Title: Protein abundance in untreated human HEK293T cells (1 to 303 of 7579)

Whole-cell lysates of untreated human HEK293T cells, an embryonic kidney-derived line widely used for cell biology, were analysed by TMT-labelled shotgun proteomics. They serve as the baseline for a study of how the NLRP3 inflammasome agonists nigericin and CL097 remodel cellular compartments. HEK293T cells do not express NLRP3, so these drugs' effects here reflect organelle stress rather than inflammasome assembly.

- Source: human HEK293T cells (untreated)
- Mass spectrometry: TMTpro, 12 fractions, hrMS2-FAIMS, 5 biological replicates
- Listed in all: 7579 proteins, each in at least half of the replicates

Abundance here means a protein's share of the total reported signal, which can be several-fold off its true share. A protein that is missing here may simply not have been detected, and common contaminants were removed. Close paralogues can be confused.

gene,accession,protein name,share (%)
NCL,P19338,Nucleolin,0.58
NPM1,P06748,Nucleophosmin,0.58
HSPA8,P11142,Heat shock cognate 71 kDa protein,0.53
HNRNPM,P52272,Heterogeneous nuclear ribonucleoprotein M,0.5
H2AX,P16104,Histone H2AX,0.41
HNRNPA2B1,P22626,Heterogeneous nuclear ribonucleoproteins A2/B1,0.37
VIM,P08670,Vimentin,0.37
HSP90AA1,P07900,Heat shock protein HSP 90-alpha,0.34
STIP1,P31948,Stress-induced-phosphoprotein 1,0.34
YWHAE,P62258,14-3-3 protein epsilon,0.33
EEF2,P13639,Elongation factor 2,0.32
ENO1,P06733,Alpha-enolase,0.3
H2BC18,Q5QNW6,Histone H2B type 2-F,0.3
HNRNPU,Q00839,Heterogeneous nuclear ribonucleoprotein U,0.29
SPTAN1,Q13813,"Spectrin alpha chain, non-erythrocytic 1",0.27
SFPQ,P23246,"Splicing factor, proline- and glutamine-rich",0.26
PGK1,P00558,Phosphoglycerate kinase 1,0.26
FLNA,P21333,Filamin-A,0.26
HSPA1A,P0DMV8,Heat shock 70 kDa protein 1A,0.26
TUBA1A,Q71U36,Tubulin alpha-1A chain,0.25
HNRNPK,P61978,Heterogeneous nuclear ribonucleoprotein K,0.24
H1-5,P16401,Histone H1.5,0.23
RPL3,P39023,Large ribosomal subunit protein uL3,0.23
ILF3,Q12906,Interleukin enhancer-binding factor 3,0.23
EEF1A1,P68104,Elongation factor 1-alpha 1,0.23
CCT4,P50991,T-complex protein 1 subunit delta,0.23
PKM,P14618,Pyruvate kinase PKM,0.22
ACIN1,Q9UKV3,Apoptotic chromatin condensation inducer in the nucleus,0.22
EIF4G1,Q04637,Eukaryotic translation initiation factor 4 gamma 1,0.21
CCT5,P48643,T-complex protein 1 subunit epsilon,0.21
VCL,P18206,Vinculin,0.21
NONO,Q15233,Non-POU domain-containing octamer-binding protein,0.21
PPIA,P62937,Peptidyl-prolyl cis-trans isomerase A,0.2
HNRNPAB,Q99729,Heterogeneous nuclear ribonucleoprotein A/B,0.2
BCLAF1,Q9NYF8,Bcl-2-associated transcription factor 1,0.2
PABPC1,P11940,Polyadenylate-binding protein 1,0.19
SNRNP200,O75643,U5 small nuclear ribonucleoprotein 200 kDa helicase,0.19
HNRNPC,P07910,Heterogeneous nuclear ribonucleoproteins C1/C2,0.18
RPL21,P46778,Large ribosomal subunit protein eL21,0.18
ACLY,P53396,ATP-citrate synthase,0.18
KHSRP,Q92945,Far upstream element-binding protein 2,0.18
FKBP4,Q02790,Peptidyl-prolyl cis-trans isomerase FKBP4,0.18
HSPA4,P34932,Heat shock 70 kDa protein 4,0.18
HSPD1,P10809,"60 kDa heat shock protein, mitochondrial",0.17
HNRNPDL,O14979,Heterogeneous nuclear ribonucleoprotein D-like,0.17
FUBP1,Q96AE4,Far upstream element-binding protein 1,0.17
LMNB1,P20700,Lamin-B1,0.17
GAPDH,P04406,Glyceraldehyde-3-phosphate dehydrogenase,0.17
TPI1,P60174,Triosephosphate isomerase,0.17
MYH9,P35579,Myosin-9,0.17
FLNB,O75369,Filamin-B,0.17
NASP,P49321,Nuclear autoantigenic sperm protein,0.16
TPR,P12270,Nucleoprotein TPR,0.16
HSPA5,P11021,Endoplasmic reticulum chaperone BiP,0.16
RPS24,P62847,Small ribosomal subunit protein eS24,0.16
TARS1,P26639,"Threonine--tRNA ligase 1, cytoplasmic",0.16
EPRS1,P07814,Bifunctional glutamate/proline--tRNA ligase,0.16
PRDX2,P32119,Peroxiredoxin-2,0.16
HDLBP,Q00341,Vigilin,0.15
RANBP2,P49792,E3 SUMO-protein ligase RanBP2,0.15
RPS18,P62269,Small ribosomal subunit protein uS13,0.15
ANXA2,P07355,Annexin A2,0.15
PARP1,P09874,Poly [ADP-ribose] polymerase 1,0.15
SRSF11,Q05519,Serine/arginine-rich splicing factor 11,0.15
VCP,P55072,Transitional endoplasmic reticulum ATPase,0.15
RPL11,P62913,Large ribosomal subunit protein uL5,0.15
MAP4,P27816,Microtubule-associated protein 4,0.15
HSPH1,Q92598,Heat shock protein 105 kDa,0.15
FASN,P49327,Fatty acid synthase,0.14
NUDC,Q9Y266,Nuclear migration protein nudC,0.14
HSP90AB1,P08238,Heat shock protein HSP 90-beta,0.14
TUBB3,Q13509,Tubulin beta-3 chain,0.14
RPL23,P62829,Large ribosomal subunit protein uL14,0.14
CFL1,P23528,Cofilin-1,0.14
YARS1,P54577,"Tyrosine--tRNA ligase, cytoplasmic",0.14
RPS9,P46781,Small ribosomal subunit protein uS4,0.14
RPLP2,P05387,Large ribosomal subunit protein P2,0.14
MTHFD1,P11586,"C-1-tetrahydrofolate synthase, cytoplasmic",0.14
TLN1,Q9Y490,Talin-1,0.14
RPL14,P50914,Large ribosomal subunit protein eL14,0.14
P4HB,P07237,Protein disulfide-isomerase,0.13
EEF1G,P26641,Elongation factor 1-gamma,0.13
MTA2,O94776,Metastasis-associated protein MTA2,0.13
DDX5,P17844,Probable ATP-dependent RNA helicase DDX5,0.13
EZR,P15311,Ezrin,0.13
CCT6A,P40227,T-complex protein 1 subunit zeta,0.13
DYNC1H1,Q14204,Cytoplasmic dynein 1 heavy chain 1,0.13
RPS4X,P62701,"Small ribosomal subunit protein eS4, X isoform",0.13
HNRNPA3,P51991,Heterogeneous nuclear ribonucleoprotein A3,0.13
RPS3,P23396,Small ribosomal subunit protein uS3,0.13
MYH10,P35580,Myosin-10,0.13
MCM4,P33991,DNA replication licensing factor MCM4,0.13
DSP,P15924,Desmoplakin,0.13
AHNAK,Q09666,Neuroblast differentiation-associated protein AHNAK,0.12
RPS20,P60866,Small ribosomal subunit protein uS10,0.12
MSN,P26038,Moesin,0.12
CCT2,P78371,T-complex protein 1 subunit beta,0.12
RPLP0,P05388,Large ribosomal subunit protein uL10,0.12
SPTBN1,Q01082,"Spectrin beta chain, non-erythrocytic 1",0.12
H1-3,P16402,Histone H1.3,0.12
EIF3A,Q14152,Eukaryotic translation initiation factor 3 subunit A,0.12
HSPA9,P38646,"Stress-70 protein, mitochondrial",0.11
RPL6,Q02878,Large ribosomal subunit protein eL6,0.11
DDX17,A0A5H1ZRQ2,Probable ATP-dependent RNA helicase DDX17,0.11
TCOF1,Q13428,Treacle protein,0.11
ANXA6,P08133,Annexin A6,0.11
MATR3,P43243,Matrin-3,0.11
HCFC1,P51610,Host cell factor 1,0.11
SRRT,Q9BXP5,Serrate RNA effector molecule homolog,0.11
PRKDC,P78527,DNA-dependent protein kinase catalytic subunit,0.11
TKT,P29401,Transketolase,0.11
EIF5A,P63241,Eukaryotic translation initiation factor 5A-1,0.11
RPS3A,P61247,Small ribosomal subunit protein eS1,0.11
CACYBP,Q9HB71,Calcyclin-binding protein,0.11
CTTN,Q14247,Src substrate cortactin,0.11
U2AF2,P26368,Splicing factor U2AF 65 kDa subunit,0.11
RPS21,P63220,Small ribosomal subunit protein eS21,0.11
ANXA5,P08758,Annexin A5,0.11
SAE1,Q9UBE0,SUMO-activating enzyme subunit 1,0.11
RPL13,P26373,Large ribosomal subunit protein eL13,0.1
ALDOA,P04075,Fructose-bisphosphate aldolase A,0.1
SRRM2,Q9UQ35,Serine/arginine repetitive matrix protein 2,0.1
TCP1,P17987,T-complex protein 1 subunit alpha,0.1
CCT8,P50990,T-complex protein 1 subunit theta,0.1
VARS1,P26640,Valine--tRNA ligase,0.1
SMC1A,Q14683,Structural maintenance of chromosomes protein 1A,0.1
MDH2,P40926,"Malate dehydrogenase, mitochondrial",0.1
PLS3,P13797,Plastin-3,0.1
DDB1,Q16531,DNA damage-binding protein 1,0.1
DDX39B,Q13838,Spliceosome RNA helicase DDX39B,0.1
ATP5F1A,P25705,"ATP synthase F(1) complex subunit alpha, mitochondrial",0.1
SF3A1,Q15459,Splicing factor 3A subunit 1,0.099
LDHB,P07195,L-lactate dehydrogenase B chain,0.099
SND1,Q7KZF4,Staphylococcal nuclease domain-containing protein 1,0.099
PA2G4,Q9UQ80,Proliferation-associated protein 2G4,0.098
NEFM,P07197,Neurofilament medium polypeptide,0.098
PABPC4,Q13310,Polyadenylate-binding protein 4,0.098
SLK,Q9H2G2,STE20-like serine/threonine-protein kinase,0.097
SNRPA,P09012,U1 small nuclear ribonucleoprotein A,0.097
CKAP5,Q14008,Cytoskeleton-associated protein 5,0.097
PNN,Q9H307,Pinin,0.097
CCT3,P49368,T-complex protein 1 subunit gamma,0.097
SF3B2,Q13435,Splicing factor 3B subunit 2,0.097
SERBP1,Q8NC51,SERPINE1 mRNA-binding protein 1,0.097
CSDE1,O75534,Cold shock domain-containing protein E1,0.096
PRPF8,Q6P2Q9,Pre-mRNA-processing-splicing factor 8,0.095
NUP153,P49790,Nuclear pore complex protein Nup153,0.095
GTF2I,P78347,General transcription factor II-I,0.095
LRPPRC,P42704,"Leucine-rich PPR motif-containing protein, mitochondrial",0.094
DNAJB1,P25685,DnaJ homolog subfamily B member 1,0.094
SLC25A6,P12236,ADP/ATP translocase 3,0.094
KLC1,Q07866,Kinesin light chain 1,0.093
ACTN1,P12814,Alpha-actinin-1,0.093
SNRNP70,P08621,U1 small nuclear ribonucleoprotein 70 kDa,0.093
RARS1,P54136,"Arginine--tRNA ligase, cytoplasmic",0.092
NSFL1C,Q9UNZ2,NSFL1 cofactor p47,0.092
GOLGA4,Q13439,Golgin subfamily A member 4,0.092
TRIM28,Q13263,Transcription intermediary factor 1-beta,0.092
IGF2BP1,Q9NZI8,Insulin-like growth factor 2 mRNA-binding protein 1,0.092
XRCC5,P13010,X-ray repair cross-complementing protein 5,0.092
U2SURP,O15042,U2 snRNP-associated SURP motif-containing protein,0.092
ACTN4,O43707,Alpha-actinin-4,0.091
RAD50,Q92878,DNA repair protein RAD50,0.091
RRBP1,Q9P2E9,Ribosome-binding protein 1,0.091
PRPS2,P11908,Ribose-phosphate pyrophosphokinase 2,0.09
PRRC2C,Q9Y520,Protein PRRC2C,0.09
EIF4A3,P38919,Eukaryotic initiation factor 4A-III,0.09
RBM14,Q96PK6,RNA-binding protein 14,0.09
RUVBL1,Q9Y265,RuvB-like 1,0.089
NME2,P22392,Nucleoside diphosphate kinase B,0.089
SSB,P05455,Lupus La protein,0.089
LARS1,Q9P2J5,"Leucine--tRNA ligase, cytoplasmic",0.089
PARK7,Q99497,Parkinson disease protein 7,0.089
THRAP3,Q9Y2W1,Thyroid hormone receptor-associated protein 3,0.089
CKB,P12277,Creatine kinase B-type,0.089
HNRNPD,Q14103,Heterogeneous nuclear ribonucleoprotein D0,0.088
XRCC6,P12956,X-ray repair cross-complementing protein 6,0.087
RPL5,P46777,Large ribosomal subunit protein uL18,0.087
RPS2,P15880,Small ribosomal subunit protein uS5,0.086
SCP2,P22307,Sterol carrier protein 2,0.086
TUBB2A,Q13885,Tubulin beta-2A chain,0.086
CPSF7,Q8N684,Cleavage and polyadenylation specificity factor subunit 7,0.085
NUMA1,Q14980,Nuclear mitotic apparatus protein 1,0.085
XRN2,Q9H0D6,5'-3' exoribonuclease 2,0.085
PPIB,P23284,Peptidyl-prolyl cis-trans isomerase B,0.084
PSPC1,Q8WXF1,Paraspeckle component 1,0.083
H3C15,Q71DI3,Histone H3.2,0.083
SARNP,H0YHG0,SAP domain-containing ribonucleoprotein,0.083
EIF5,P55010,Eukaryotic translation initiation factor 5,0.083
TBCA,O75347,Tubulin-specific chaperone A,0.083
YLPM1,P49750,YLP motif-containing protein 1,0.083
PSMC3,P17980,26S proteasome regulatory subunit 6A,0.083
DNAJC7,Q99615,DnaJ homolog subfamily C member 7,0.083
SON,P18583,Protein SON,0.082
PDIA4,P13667,Protein disulfide-isomerase A4,0.082
LMNB2,Q03252,Lamin-B2,0.081
PCBP2,Q15366,Poly(rC)-binding protein 2,0.081
RPL4,P36578,Large ribosomal subunit protein uL4,0.081
LDHA,P00338,L-lactate dehydrogenase A chain,0.08
DDX3X,O00571,ATP-dependent RNA helicase DDX3X,0.08
VDAC2,P45880,Non-selective voltage-gated ion channel VDAC2,0.08
FAM136A,Q96C01,Protein FAM136A,0.08
NAA15,Q9BXJ9,"N-alpha-acetyltransferase 15, NatA auxiliary subunit",0.079
PSMD2,Q13200,26S proteasome non-ATPase regulatory subunit 2,0.079
RPS16,P62249,Small ribosomal subunit protein uS9,0.079
DKC1,O60832,H/ACA ribonucleoprotein complex subunit DKC1,0.079
EEF1B2,P24534,Elongation factor 1-beta,0.079
PSMD1,Q99460,26S proteasome non-ATPase regulatory subunit 1,0.078
DDX1,Q92499,ATP-dependent RNA helicase DDX1,0.078
TUBA4A,P68366,Tubulin alpha-4A chain,0.078
MRE11,P49959,Double-strand break repair protein MRE11,0.078
PLEC,Q15149,Plectin,0.078
UPF1,Q92900,Regulator of nonsense transcripts 1,0.078
OLA1,Q9NTK5,Obg-like ATPase 1,0.077
CHAF1A,Q13111,Chromatin assembly factor 1 subunit A,0.077
SEC31A,D6REX3,Protein transport protein Sec31A,0.077
CLTC,Q00610,Clathrin heavy chain 1,0.077
CENPF,P49454,Centromere protein F,0.077
HSP90B1,P14625,Endoplasmin,0.077
EEF1D,P29692,Elongation factor 1-delta,0.076
PHB2,Q99623,Prohibitin-2,0.076
THOC3,Q96J01,THO complex subunit 3,0.076
SF3A3,Q12874,Splicing factor 3A subunit 3,0.075
RBM12,Q9NTZ6,RNA-binding protein 12,0.075
BRIX1,Q8TDN6,Ribosome biogenesis protein BRX1 homolog,0.075
USP7,Q93009,Ubiquitin carboxyl-terminal hydrolase 7,0.074
HNRNPR,O43390,Heterogeneous nuclear ribonucleoprotein R,0.074
SPECC1L,Q69YQ0,Cytospin-A,0.074
PSMA4,P25789,Proteasome subunit alpha type-4,0.073
SBDS,Q9Y3A5,Ribosome maturation protein SBDS,0.073
PRDX6,P30041,Peroxiredoxin-6,0.073
NSF,P46459,Vesicle-fusing ATPase,0.073
RPS15A,P62244,Small ribosomal subunit protein uS8,0.072
IQGAP1,P46940,Ras GTPase-activating-like protein IQGAP1,0.072
ZNF326,Q5BKZ1,DBIRD complex subunit ZNF326,0.072
RCC2,Q9P258,Protein RCC2,0.071
EDF1,O60869,Endothelial differentiation-related factor 1,0.071
NKRF,O15226,NF-kappa-B-repressing factor,0.071
EFTUD2,Q15029,116 kDa U5 small nuclear ribonucleoprotein component,0.071
EEA1,Q15075,Early endosome antigen 1,0.071
AKAP12,Q02952,A-kinase anchor protein 12,0.071
EIF4G2,P78344,Eukaryotic translation initiation factor 4 gamma 2,0.071
DHX9,Q08211,ATP-dependent RNA helicase A,0.071
CCAR2,Q8N163,Cell cycle and apoptosis regulator protein 2,0.071
STAU1,O95793,Double-stranded RNA-binding protein Staufen homolog 1,0.07
UBC,P0CG48,Polyubiquitin-C,0.07
SMC3,Q9UQE7,Structural maintenance of chromosomes protein 3,0.07
PACSIN2,Q9UNF0,Protein kinase C and casein kinase substrate in neurons protein 2,0.07
ADAR,P55265,Double-stranded RNA-specific adenosine deaminase,0.07
SUPT16H,Q9Y5B9,FACT complex subunit SPT16,0.07
SPEN,Q96T58,Msx2-interacting protein,0.07
SF3B3,Q15393,Splicing factor 3B subunit 3,0.069
PNP,P00491,Purine nucleoside phosphorylase,0.069
IARS1,P41252,"Isoleucine--tRNA ligase, cytoplasmic",0.069
AARS1,P49588,"Alanine--tRNA ligase, cytoplasmic",0.068
PDCD6IP,Q8WUM4,Programmed cell death 6-interacting protein,0.068
PRDX1,Q06830,Peroxiredoxin-1,0.068
LUC7L2,Q9Y383,Putative RNA-binding protein Luc7-like 2,0.068
SSRP1,Q08945,FACT complex subunit SSRP1,0.068
MCM6,Q14566,DNA replication licensing factor MCM6,0.067
CSE1L,P55060,Exportin-2,0.067
SMARCA5,O60264,SWI/SNF-related matrix-associated actin-dependent regulator of chromatin subfamily A member 5,0.067
SH3GL1,Q99961,Endophilin-A2,0.067
HSPE1,P61604,"10 kDa heat shock protein, mitochondrial",0.066
DNAJA1,P31689,DnaJ homolog subfamily A member 1,0.066
RBM26,Q5T8P6,RNA-binding protein 26,0.066
GSPT1,P15170,Eukaryotic peptide chain release factor GTP-binding subunit ERF3A,0.066
KPNB1,Q14974,Importin subunit beta-1,0.065
PTGES3,Q15185,Prostaglandin E synthase 3,0.065
UBA1,P22314,Ubiquitin-like modifier-activating enzyme 1,0.065
CCT7,Q99832,T-complex protein 1 subunit eta,0.065
RPS14,P62263,Small ribosomal subunit protein uS11,0.065
DDX23,Q9BUQ8,Probable ATP-dependent RNA helicase DDX23,0.064
CARHSP1,Q9Y2V2,Calcium-regulated heat-stable protein 1,0.064
HYOU1,Q9Y4L1,Hypoxia up-regulated protein 1,0.064
RPA1,P27694,Replication protein A 70 kDa DNA-binding subunit,0.064
NOLC1,Q14978,Nucleolar and coiled-body phosphoprotein 1,0.064
SMC2,O95347,Structural maintenance of chromosomes protein 2,0.064
HNRNPH1,P31943,Heterogeneous nuclear ribonucleoprotein H,0.064
KIF11,P52732,Kinesin-like protein KIF11,0.063
ATXN2L,Q8WWM7,Ataxin-2-like protein,0.063
PDIA3,P30101,Protein disulfide-isomerase A3,0.063
RBM10,P98175,RNA-binding protein 10,0.062
PFAS,O15067,Phosphoribosylformylglycinamidine synthase,0.062
SMARCC1,Q92922,SWI/SNF complex subunit SMARCC1,0.062
RACK1,P63244,Small ribosomal subunit protein RACK1,0.062
RANGAP1,P46060,Ran GTPase-activating protein 1,0.062
GOLGB1,Q14789,Golgin subfamily B member 1,0.062
RRS1,Q15050,Ribosome biogenesis regulatory protein homolog,0.062
RAN,P62826,GTP-binding nuclear protein Ran,0.061
RPL28,P46779,Large ribosomal subunit protein eL28,0.061
XPO1,O14980,Exportin-1,0.061
PITPNB,P48739,Phosphatidylinositol transfer protein beta isoform,0.061
CHD4,A0A2R8Y521,Chromodomain-helicase-DNA-binding protein 4,0.061
TCERG1,O14776,Transcription elongation regulator 1,0.061
RPSA,P08865,Small ribosomal subunit protein uS2,0.061
RTCB,Q9Y3I0,RNA-splicing ligase RtcB homolog,0.06
RBM6,P78332,RNA-binding protein 6,0.06
SRP9,P49458,Signal recognition particle 9 kDa protein,0.06
SUPT5H,O00267,Transcription elongation factor SPT5,0.06
SRSF1,Q07955,Serine/arginine-rich splicing factor 1,0.06
IRS4,O14654,Insulin receptor substrate 4,0.06
EIF3H,O15372,Eukaryotic translation initiation factor 3 subunit H,0.06

The top of the list is what a fast-growing cultured line should hold: nucleolar and RNA-binding proteins (nucleolin, nucleophosmin, many hnRNPs), chaperones (HSPA8, HSP90AA1, chaperonin subunits), translation elongation factors, histones and glycolytic enzymes. Vimentin ranks high, as it usually does in HEK293-derived cells.